**Supernatant of Eggerthella lenta Valencia grown with 1 mM acetate or none, sampled at 28.5 h**

Eggerthella lenta strain Valencia was grown anaerobically in the defined medium EDM1, with 1 mM acetate or without added acetate. Culture supernatants were collected 28.5 h after inoculation, partway through growth. Carboxylic acids and amino acids were quantified by targeted LC-MS after 3-nitrophenylhydrazine derivatization.

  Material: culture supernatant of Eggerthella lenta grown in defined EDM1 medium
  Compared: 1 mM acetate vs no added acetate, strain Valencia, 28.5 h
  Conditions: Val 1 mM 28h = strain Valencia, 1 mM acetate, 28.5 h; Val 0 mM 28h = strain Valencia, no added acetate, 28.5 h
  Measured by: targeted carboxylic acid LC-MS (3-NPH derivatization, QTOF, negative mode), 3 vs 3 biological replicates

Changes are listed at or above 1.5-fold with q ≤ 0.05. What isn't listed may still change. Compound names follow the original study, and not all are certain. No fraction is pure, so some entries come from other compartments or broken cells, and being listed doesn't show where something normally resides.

Of 10 compounds tested, 1 was higher and none lower in “Val 1 mM 28h” than in “Val 0 mM 28h”.

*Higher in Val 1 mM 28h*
compound	fold	same_direction_in
Acetic acid	1.8x	3/3

At this time point acetic acid is the one change detected, reflecting the supplement. The difference is modest because acetic acid is also detected in unsupplemented medium. Products of arginine breakdown are not among the detected changes.